Title: TCDM_01016 (CTP synthase) in Trypanosoma cruzi

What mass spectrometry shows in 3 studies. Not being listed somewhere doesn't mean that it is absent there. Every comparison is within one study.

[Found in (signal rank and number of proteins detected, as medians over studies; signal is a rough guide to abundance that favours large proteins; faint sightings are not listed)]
• cultured cells [rank 990 of 3200 (3 studies, 600 to 1800)]
• cultured cells [rank 1100 of 1900 (1 study)]
• cultured cells (Trypanosoma cruzi with Rattus norvegicus) [rank 1600 of 3100 (1 study)]